## MME – Neprilysin in Equus caballus

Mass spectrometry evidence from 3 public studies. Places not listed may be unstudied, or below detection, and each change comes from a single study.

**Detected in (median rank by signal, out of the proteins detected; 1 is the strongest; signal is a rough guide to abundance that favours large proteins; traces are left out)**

* seminal plasma  #47 of 550 (1 study)
* uterine fluid  #91 of 360 (1 study)
* endometrium  #1300 of 2000 (1 study)